Felis catus MACPF domain-containing protein (C8A) [A0ABI8A625]

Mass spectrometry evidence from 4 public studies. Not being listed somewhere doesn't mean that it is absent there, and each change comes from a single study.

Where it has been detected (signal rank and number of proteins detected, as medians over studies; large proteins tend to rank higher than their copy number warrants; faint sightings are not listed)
  blood serum [#100 of 860 (2 studies, 98 to 100)]
  connective tissue [#180 of 1800 (1 study)]
  renal medulla [#920 of 2400 (1 study)]
  renal cortex [#1600 of 2600 (1 study)]